== PCTP, START domain-containing protein, Sus scrofa ==

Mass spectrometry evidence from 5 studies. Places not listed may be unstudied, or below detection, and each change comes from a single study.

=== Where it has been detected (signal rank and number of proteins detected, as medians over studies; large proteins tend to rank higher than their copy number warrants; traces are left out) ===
* liver — rank 620 of 5600 (1 study)
* endometrium — rank 1100 of 5100 (1 study)
* lung — rank 2300 of 4600 (1 study)
* lung — rank 3400 of 6100 (1 study)

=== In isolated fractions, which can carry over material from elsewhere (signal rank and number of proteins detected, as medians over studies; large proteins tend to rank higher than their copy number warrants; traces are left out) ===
* seminal plasma, extracellular vesicles — rank 390 of 1700 (1 study)